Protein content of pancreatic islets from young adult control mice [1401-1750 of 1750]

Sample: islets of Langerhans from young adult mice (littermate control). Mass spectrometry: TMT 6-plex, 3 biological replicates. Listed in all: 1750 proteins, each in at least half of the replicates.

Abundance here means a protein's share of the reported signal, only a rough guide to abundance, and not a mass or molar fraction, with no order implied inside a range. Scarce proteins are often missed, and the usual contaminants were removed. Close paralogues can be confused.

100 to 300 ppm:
Endoplasmic reticulum transmembrane helix translocase (Atp13a1)
Enoyl-CoA hydratase domain-containing protein 3, mitochondrial (Echdc3)

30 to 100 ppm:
ATP-binding cassette sub-family E member 1 (Abce1)
Costars family protein ABRACL (Abracl)
BRISC complex subunit Abraxas 2 (Abraxas2)
Complex I assembly factor ACAD9, mitochondrial (Acad9)
Medium-chain specific acyl-CoA dehydrogenase, mitochondrial (Acadm)
Cytoplasmic aconitate hydratase (Aco1)
Alpha-actinin-3 (Actn3)
Alpha-centractin (Actr1a)
Acireductone dioxygenase (Adi1)
S-adenosylhomocysteine hydrolase-like protein 1 (Ahcyl1)
Protein AI314180 (AI314180)
Apoptosis-inducing factor 1, mitochondrial (Aifm1)
Aldo-keto reductase a (Akr1c12)
Dolichyl-phosphate beta-glucosyltransferase (Alg5)
AP-3 complex subunit mu-1 (Ap3m1)
ADP-ribosylation factor GTPase-activating protein 2 (Arfgap2)
ADP-ribosylation factor-like protein 8B (Arl8b)
Potassium-transporting ATPase alpha chain 1 (Atp4a)
V-type proton ATPase subunit F (Atp6v1f)
Ataxin-2-like protein (Atxn2l)
Large proline-rich protein BAG6 (Bag6)
Brain acid soluble protein 1 (Basp1)
Apoptosis regulator BAX (Bax)
Golgi-resident adenosine 3',5'-bisphosphate 3'-phosphatase (Bpnt2)
Glycoprotein-N-acetylgalactosamine 3-beta-galactosyltransferase 1 (C1galt1)
Complement component 1 Q subcomponent-binding protein, mitochondrial (C1qbp)
Calumenin (Calu)
Carbonyl reductase [NADPH] 3 (Cbr3)
Coiled-coil and C2 domain-containing protein 1B (Cc2d1b)
Coiled-coil domain-containing protein 112 (Ccdc112)
Coiled-coil domain-containing protein 18 (Ccdc18)
Coiled-coil domain-containing protein 6 (Ccdc6)
Cell cycle progression 1, isoform CRA_d (Ccpg1)
CD2-associated protein (Cd2ap)
Cytidine deaminase (Cda)
Phosphatidate cytidylyltransferase 2 (Cds2)
Cingulin (Cgn)
Chitinase domain-containing protein 1 (Chid1)
Charged multivesicular body protein 6 (Chmp6)
Cytoskeleton-associated protein 5 (Ckap5)
Conserved oligomeric Golgi complex subunit 4 (Cog4)
Coatomer subunit gamma-2 (Copg2)
COP9 signalosome complex subunit 5 (Cops5)
COP9 signalosome complex subunit 8 (Cops8)
Coronin (Coro1a)
Carboxypeptidase D (Cpd)
Adapter molecule crk (Crk)
Beta-crystallin B3 (Crybb3)
CTP synthase 2 (Ctps2)
Carboxypeptidase (Ctsa)
Cullin-5 (Cul5)
CYFIP-related Rac1 interactor B (Cyrib)
Nucleolar RNA helicase 2 (Ddx21)
Probable ATP-dependent RNA helicase DDX46 (Ddx46)
ATP-dependent RNA helicase DHX15 (Dhx15)
Dystonin (Dst)
EH domain-containing protein 4 (Ehd4)
Translation initiation factor eIF2B subunit epsilon (Eif2b5)
Eukaryotic translation initiation factor 3 subunit K (Eif3k)
Eukaryotic translation initiation factor 3 subunit M (Eif3m)
Eukaryotic translation initiation factor 4 gamma 2 (Eif4g2)
ER membrane protein complex subunit 8 (Emc8)
Enolase-phosphatase E1 (Enoph1)
Glycine amidinotransferase, mitochondrial (Gatm)
Stalled ribosome sensor GCN1 (Gcn1)
Glycine cleavage system H protein, mitochondrial (Gcsh)
Gamma-glutamyl hydrolase (Ggh)
Glycosyltransferase 8 domain-containing protein 1 (Glt8d1)
Glucosamine-6-phosphate deaminase 2 (Gnpda2)
Golgin subfamily A member 3 (Golga3)
Glycerol-3-phosphate dehydrogenase 1-like protein (Gpd1l)
Gephyrin (Gphn)
G-protein-signaling modulator 1 (Gpsm1)
Histone H1.1 (H1-1)
H-2 class I histocompatibility antigen, K-B alpha chain (H2-K1)
Histone H2A.V (H2az2)
Haloacid dehalogenase-like hydrolase domain-containing protein 2 (Hdhd2)
Adenosine 5'-monophosphoramidase HINT3 (Hint3)
Huntingtin-interacting protein 1-related protein (Hip1r)
Protein Hook homolog 1 (Hook1)
17-beta-hydroxysteroid dehydrogenase 13 (Hsd17b13)
Peroxisomal multifunctional enzyme type 2 (Hsd17b4)
(3R)-3-hydroxyacyl-CoA dehydrogenase (Hsd17b8)
Isoleucine--tRNA ligase, mitochondrial (Iars2)
Antiviral innate immune response effector IFIT1 (Ifit1)
Insulin-like growth factor II (Igf2)
Importin-7 (Ipo7)
Isochorismatase domain-containing protein 2A (Isoc2a)
Integrin beta-1 (Itgb1)
Jupiter microtubule associated homolog 2 (Jpt2)
Importin subunit alpha-4 (Kpna3)
Importin subunit alpha (Kpna6)
Lysosome-associated membrane glycoprotein 1 (Lamp1)
La-related protein 1 (Larp1)
Lysocardiolipin acyltransferase 1 (Lclat1)
Lysophospholipid acyltransferase 5 (Lpcat3)
Leucine-rich repeat-containing protein 47 (Lrrc47)
Protein LSM14 homolog B (Lsm14b)
U6 snRNA-associated Sm-like protein LSm3 (Lsm3)
U6 snRNA-associated Sm-like protein LSm6 (Lsm6)
Acyl-protein thioesterase 1 (Lypla1)
Leucine zipper transcription factor-like protein 1 (Lztfl1)
Alpha-mannosidase 2 (Man2a1)
Amine oxidase [flavin-containing] A (Maoa)
Microtubule-associated protein 4 (Map4)
Methionine aminopeptidase 1 (Metap1)
Protein MIX23 (Mix23)
Mannose-P-dolichol utilization defect 1 protein (Mpdu1)
S-methyl-5'-thioadenosine phosphorylase (Mtap)
Phosphatidylinositol-3-phosphate phosphatase MTMR7 (Mtmr7)
Myb-binding protein 1A (Mybbp1a)
N-acetyl-D-glucosamine kinase (Nagk)
ATP-dependent (S)-NAD(P)H-hydrate dehydratase (Naxd)
Protein Nbas (Nbas)
Neurocalcin-delta (Ncald)
Nicastrin (Ncstn)
NADH dehydrogenase [ubiquinone] 1 beta subcomplex subunit 10 (Ndufb10)
NADH dehydrogenase [ubiquinone] iron-sulfur protein 5 (Ndufs5)
NADH dehydrogenase [ubiquinone] flavoprotein 3, mitochondrial (Ndufv3)
E3 ubiquitin-protein ligase NEDD4 (Nedd4)
Sialidase-1 (Neu1)
Nucleoside diphosphate kinase A (Nme1)
Nucleolar and coiled-body phosphoprotein 1 (Nolc1)
5'-nucleotidase domain-containing protein 3 (Nt5dc3)
ADP-sugar pyrophosphatase (Nudt5)
Nuclear transport factor 2 (Nutf2)
Protein OS-9 (Os9)
Pterin-4-alpha-carbinolamine dehydratase 2 (Pcbd2)
Programmed cell death protein 4 (Pdcd4)
Pyruvate dehydrogenase protein X component, mitochondrial (Pdhx)
Astrocytic phosphoprotein PEA-15 (Pea15)
Prefoldin 1 (Pfdn1)
Prefoldin subunit 6 (Pfdn6)
Profilin-2 (Pfn2)
Glycerol-3-phosphate phosphatase (Pgp)
5'-3' exonuclease PLD3 (Pld3)
Plectin (Plec)
Plastin-3 (Pls3)
Plasmalemma vesicle associated protein (Plvap)
Mitochondrial-processing peptidase subunit beta (Pmpcb)
Pinin (Pnn)
Amidophosphoribosyltransferase (Ppat)
Protein phosphatase 1G (Ppm1g)
Protein Ppp2r5d (Ppp2r5d)
Prolyl-tRNA synthetase associated domain-containing protein 1 (Prorsd1)
Anionic trypsin-2 (Prss2)
Serine protease 53 (Prss53)
Peroxiredoxin-like 2A (Prxl2a)
26S proteasome non-ATPase regulatory subunit 5 (Psmd5)
Proteasome assembly chaperone 1 (Psmg1)
Tyrosine-protein phosphatase non-receptor type 1 (Ptpn1)
Receptor-type tyrosine-protein phosphatase F (Ptprf)
Peptidyl-tRNA hydrolase 2, mitochondrial (Ptrh2)
Pyrroline-5-carboxylate reductase 3 (Pycr3)
Glycogen phosphorylase, brain form (Pygb)
Pregnancy zone protein (Pzp)
Uncharacterized protein FLJ45252 homolog (Q6PIU9)
Ester hydrolase C11orf54 homolog (Q91V76)
RAB22A, member RAS oncogene family, isoform CRA_c (Rab22a)
Ras-related protein Rab-39B (Rab39b)
Ras-related protein Rab-3B (Rab3b)
Geranylgeranyl transferase type-2 subunit alpha (Rabggta)
UV excision repair protein RAD23 homolog A (Rad23a)
Ras-related protein Ral-A (Rala)
Ran-binding protein 3 (Ranbp3)
Ras-related protein Rap-1A (Rap1a)
RNA-binding protein 39 (Rbm39)
RNA-binding protein with multiple-splicing (Rbpms)
Mitochondrial Rho GTPase 1 (Rhot1)
RNA-binding protein Ro60 (RO60)
Rab effector Noc2 (Rph3al)
Large ribosomal subunit protein P1 (Rplp1)
Ribosomal protein S6 kinase alpha-3 (Rps6ka3)
RWD domain-containing protein 1 (Rwdd1)
Scaffold attachment factor B1 (Safb)
Small COPII coat GTPase SAR1B (Sar1b)
Secretory carrier-associated membrane protein 1 (Scamp1)
Secretory carrier-associated membrane protein 3 (Scamp3)
Lysosome membrane protein 2 (Scarb2)
N-terminal kinase-like protein (Scyl1)
45 kDa calcium-binding protein (Sdf4)
Protein sel-1 homolog 1 (Sel1l)
Selenoprotein M (Selenom)
Thioredoxin reductase-like selenoprotein T (Selenot)
Selenide, water dikinase 1 (Sephs1)
Septin-11 (Septin11)
Serpin H1 (Serpinh1)
Serine hydroxymethyltransferase, mitochondrial (Shmt2)
NAD-dependent protein deacetylase sirtuin-2 (Sirt2)
Solute carrier family 7 member 14 (Slc7a14)
Large neutral amino acids transporter small subunit 1 (Slc7a5)
SWI/SNF complex subunit SMARCC2 (Smarcc2)
Small nuclear ribonucleoprotein E (Snrpe)
Sorting nexin 12, isoform CRA_b (Snx12)
Signal peptidase complex subunit 1 (Spcs1)
Testican-1 (Spock1)
Serrate RNA effector molecule homolog (Srrt)
Serine/arginine-rich splicing factor 5 (Srsf5)
Serine-threonine kinase receptor-associated protein (Strap)
Syntaxin-3 (Stx3)
Sulfite oxidase, mitochondrial (Suox)
FACT complex subunit SPT16 (Supt16)
Synapse-associated protein 1 (Syap1)
Tubulin-folding cofactor B (Tbcb)
Tubulin-specific chaperone D (Tbcd)
Transducin beta-like protein 2 (Tbl2)
Mitochondrial import inner membrane translocase subunit Tim13 (Timm13)
Mitochondrial import inner membrane translocase subunit TIM50 (Timm50)
Mitochondrial import inner membrane translocase subunit Tim8 A (Timm8a1)
Tight junction protein 1 (Tjp1)
Triokinase/FMN cyclase (Tkfc)
Protein TMED8 (Tmed8)
Putative divalent cation/proton antiporter TMEM165 (Tmem165)
Protein O-mannosyl-transferase TMTC3 (Tmtc3)
Thioredoxin-related transmembrane protein 2 (Tmx2)
Mitochondrial import receptor subunit TOM22 homolog (Tomm22)
Mitochondrial import receptor subunit TOM34 (Tomm34)
DNA topoisomerase 1 (Top1)
DNA topoisomerase 2-beta (Top2b)
Torsin-1B (Tor1b)
Tropomyosin alpha-3 chain (Tpm3)
Tripeptidyl-peptidase 1 (Tpp1)
Nuclear pore complex-associated intranuclear coiled-coil protein TPR (Tpr)
Heat shock protein 75 kDa, mitochondrial (Trap1)
E3 ubiquitin/ISG15 ligase TRIM25 (Trim25)
Protein Trip11 (Trip11)
TSC22 domain family protein 1 (Tsc22d1)
Translin (Tsn)
Tubulin beta-4A chain (Tubb4a)
Twisted gastrulation protein homolog 1 (Twsg1)
Thioredoxin domain-containing protein 17 (Txndc17)
Ubiquitin-like modifier-activating enzyme 6 (Uba6)
Ubiquitin-conjugating enzyme E2 variant 2 (Ube2v2)
Cytochrome b-c1 complex subunit 9 (Uqcr10)
Neurosecretory protein VGF (Vgf)
Intermembrane lipid transfer protein VPS13C (Vps13c)
Vacuolar protein sorting-associated protein 4B (Vps4b)
Vacuolar protein sorting-associated protein VTA1 homolog (Vta1)
WD repeat-containing protein 5 (Wdr5)
WD repeat-containing protein 61 (Wdr61)
X-prolyl aminopeptidase (Aminopeptidase P) 1, soluble, isoform CRA_b (Xpnpep1)
X-ray repair cross-complementing protein 6 (Xrcc6)
Protein YIPF3 (Yipf3)
Protein YIPF4 (Yipf4)

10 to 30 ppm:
Phosphatidylserine lipase ABHD16A (Abhd16a)
Acyl-coenzyme A thioesterase 1 (Acot1)
Actin, cytoplasmic 2 (Actg1)
A-kinase anchor protein 13 (Akap13)
Albumin (Alb)
Rabankyrin-5 (Ankfy1)
Acidic leucine-rich nuclear phosphoprotein 32 family member E (Anp32e)
Sodium/potassium-transporting ATPase subunit alpha (Atp1a3)
Plasma membrane calcium-transporting ATPase 4 (Atp2b4)
Beta-1,3-galactosyltransferase 6 (B3galt6)
Bcl-2-like protein 13 (Bcl2l13)
Calcium/calmodulin-dependent protein kinase type II subunit delta (Camk2d)
F-actin-capping protein subunit alpha-1 (Capza1)
Cofilin-2 (Cfl2)
Conserved oligomeric Golgi complex subunit 2 (Cog2)
Conserved oligomeric Golgi complex subunit 7 (Cog7)
Coronin-7 (Coro7)
Casein kinase II subunit alpha (Csnk2a1)
Catenin alpha-2 (Ctnna2)
DDRGK domain-containing protein 1 (Ddrgk1)
DEAH (Asp-Glu-Ala-His) box polypeptide 32, isoform CRA_b (Dhx32)
DmX-like protein 2 (Dmxl2)
Dynein heavy chain 17, axonemal (Dnah17)
DnaJ homolog subfamily A member 3, mitochondrial (Dnaja3)
Autotaxin (Enpp2)
Extended synaptotagmin-2 (Esyt2)
Ezrin (Ezr)
Fructose-1,6-bisphosphatase 1 (Fbp1)
Fragile X mental retardation syndrome 1 homolog (Fmr1)
Large ribosomal subunit protein mL64 (Gadd45gip1)
GRIP and coiled-coil domain-containing protein 2 (Gcc2)
Vesicle transport protein GOT1B (Golt1b)
Glutathione synthetase (Gss)
Histone H2A type 2-B (H2ac21)
3-hydroxyisobutyrate dehydrogenase, mitochondrial (Hibadh)
Heterogeneous nuclear ribonucleoprotein L-like (Hnrnpll)
E3 ubiquitin-protein ligase HUWE1 (Huwe1)
Isoamyl acetate-hydrolyzing esterase 1 homolog (Iah1)
Inositol 1,4,5-trisphosphate-gated calcium channel ITPR3 (Itpr3)
BTB/POZ domain-containing protein KCTD12 (Kctd12)
Protein Krt90 (Krt90)
L-lactate dehydrogenase A chain (Ldha)
Leucine-rich repeat and calponin homology domain-containing protein 1 (Lrch1)
U6 snRNA-associated Sm-like protein LSm8 (Lsm8)
Microtubule-actin cross-linking factor 1 (Macf1)
Muscleblind-like protein 1 (Mbnl1)
Methionine aminopeptidase 2 (Metap2)
Mitochondrial fission factor (Mff)
NADH dehydrogenase [ubiquinone] 1 alpha subcomplex subunit 11 (Ndufa11)
NHL repeat-containing protein 2 (Nhlrc2)
H/ACA ribonucleoprotein complex subunit 2 (Nhp2)
GTPase NRas (Nras)
Oxidation resistance protein 1 (Oxr1)
Poly(rC)-binding protein 3 (Pcbp3)
Chronophin (Pdxp)
Peptidyl-prolyl cis-trans isomerase NIMA-interacting 1 (Pin1)
Pyruvate kinase (Pklr)
Protein phosphatase methylesterase 1 (Ppme1)
Serine/threonine-protein phosphatase PP1-gamma catalytic subunit (Ppp1cc)
E3 SUMO-protein ligase RanBP2 (Ranbp2)
Rho-related GTP-binding protein RhoC (Rhoc)
Ribose-5-phosphate isomerase (Rpia)
O-phosphoseryl-tRNA(Sec) selenium transferase (Sepsecs)
Endophilin-A1 (Sh3gl2)
Endophilin-B2 (Sh3glb2)
SHC-transforming protein 1 (Shc1)
Stromal membrane-associated protein 2 (Smap2)
U2 small nuclear ribonucleoprotein A' (Snrpa1)
Sorting nexin 1 (Snx1)
Single-stranded DNA-binding protein (Ssbp1)
Syntaxin-binding protein 2 (Stxbp2)
Synaptojanin-1 (Synj1)
TBC1 domain family member 8B (Tbc1d8b)
Tight junction protein 2 (Tjp2)
Target of Myb protein 1 (Tom1)
Tubulin beta-6 chain (Tubb6)
E3 ubiquitin-protein ligase UBR4 (Ubr4)
Protein VAC14 homolog (Vac14)
Vesicle-associated membrane protein 3 (Vamp3)
Y-box-binding protein 1 (Ybx1)

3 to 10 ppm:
Arpin (Arpin)
Protein BRICK1 (Brk1)
Carbonic anhydrase-related protein (Ca8)
Extracellular calcium-sensing receptor (Casr)
Spliceosome-associated protein CWC15 homolog (Cwc15)
Epiplakin (Eppk1)
Histone H3.3 (H3-3a)
Importin subunit alpha-3 (Kpna4)
Volume-regulated anion channel subunit LRRC8D (Lrrc8d)
Myosin, light chain 12A, regulatory, non-sarcomeric (Myl12a)
Xaa-Pro dipeptidase (Pepd)
Paraspeckle component 1 (Pspc1)
Ras-related protein Rab-12 (Rab12)
Ras-related protein Rab-35 (Rab35)
Probable arginine--tRNA ligase, mitochondrial (Rars2)
Septin-10 (Septin10)
Small nuclear ribonucleoprotein Sm D1 (Snrpd1)
Serine/threonine-protein kinase 24 (Stk24)
Tapasin-related protein (Tapbpl)
Ubiquitin carboxyl-terminal hydrolase 15 (Usp15)

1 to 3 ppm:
Dynactin subunit 4 (Dctn4)
Alpha-mannosidase (Man2c1)
Ras-related protein Rab-43 (Rab43)
Thioredoxin-related transmembrane protein 4 (Tmx4)